Tail tendon insoluble-fraction proteome of oim/oim versus wild-type C57BL/6J mice

The oim mouse carries a frameshift in Col1a2 that stops the pro-alpha2(I) chain from entering type I collagen. Its tissues therefore contain alpha1(I) homotrimers, and it serves as a model of severe osteogenesis imperfecta. Tail tendons from 18-week-old female oim/oim mice and wild-type C57BL/6J controls were extracted in sequence, and this comparison uses the high-salt and SDS fraction, which holds the less soluble fibrillar matrix.

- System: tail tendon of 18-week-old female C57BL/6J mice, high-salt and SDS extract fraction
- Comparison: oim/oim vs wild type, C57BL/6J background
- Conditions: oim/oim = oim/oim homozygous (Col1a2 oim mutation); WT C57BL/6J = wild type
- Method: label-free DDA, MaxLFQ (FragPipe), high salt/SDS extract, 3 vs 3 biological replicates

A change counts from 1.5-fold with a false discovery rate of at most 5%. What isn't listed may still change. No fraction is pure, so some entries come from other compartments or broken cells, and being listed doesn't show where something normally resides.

Of 838 proteins compared, 33 were higher and 37 lower in “oim/oim” than in “WT C57BL/6J”.

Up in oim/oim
symbol,fold,same_direction_in
Lox,17×,3/3
Col3a1,13×,3/3
Col5a1,9.8×,3/3
Fbn2,8.5×,3/3
Dpt,7.6×,3/3
Col11a2,6.7×,3/3
Nucb2,6.4×,3/3
Col4a1,5.9×,3/3
Col4a2,5.9×,3/3
Col11a1,5.5×,3/3
Cse1l,5.2×,2/2
Dsp,4.3×,3/3
Ahnak2,4.3×,3/3
Mfap2,4.1×,3/3
Col5a2,3.8×,3/3
Ppp3ca,3.6×,3/3
Jup,3.5×,3/3
Col16a1,3.4×,3/3
Efemp1,3.2×,3/3
Cadm4,3.1×,3/3
Matn4,2.9×,2/2
Fbn1,2.8×,3/3
Pmp2,2.8×,3/3
Col1a1,2.7×,3/3
Cilp2,2.4×,3/3
Pfn1,2.3×,3/3
Ltbp4,2.2×,3/3
Lum,2.1×,3/3
Cycs,2.1×,3/3
Rpl19,2.1×,3/3
Mdh2,2×,3/3
Mdh1,1.9×,3/3
Lamp1,1.8×,3/3

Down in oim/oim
symbol,fold,same_direction_in
Coch,74×,3/3
Col1a2,11×,3/3
Itih3,11×,2/2
Serpinf1,11×,3/3
Apoa1,7.2×,2/2
Pcolce,6.2×,3/3
Ogn,6.1×,3/3
C1qtnf5,5.5×,2/2
Itih1,4×,3/3
Prg4,3.9×,3/3
Fn1,3.7×,3/3
Tmem109,3.6×,3/3
Adipoq,3.5×,3/3
F13a1,3.3×,3/3
Itih2,3.2×,3/3
Fmod,3.2×,3/3
Dcn,3.1×,3/3
Vit,3×,2/2
Txn,2.9×,3/3
Pzp,2.9×,2/2
Col6a1,2.8×,3/3
Eprs1,2.7×,3/3
Abi3bp,2.7×,3/3
Fgb,2.6×,3/3
Sun1,2.6×,2/2
Col6a3,2.6×,3/3
Myoc,2.6×,3/3
Tnxb,2.5×,3/3
Angptl7,2.4×,2/2
Stt3a,2.4×,3/3
Tf,2.3×,3/3
Sfxn3,2.2×,3/3
Col6a2,2.2×,3/3
Snrpd2,2.2×,3/3
Alb,2.2×,3/3
Serpina1a,2.1×,3/3
Anpep,2×,3/3

As expected for the oim allele, the collagen alpha-2(I) chain falls sharply, while type III, V and XI collagens, lysyl oxidase and dermatopontin rise. This points to a remodelled fibrillar matrix. Several plasma proteins (inter-alpha-trypsin inhibitor chains, apolipoprotein A-I, fibrinogen) and adiponectin are lower, which may reflect uneven blood and fat in the dissected tissue rather than tendon biology.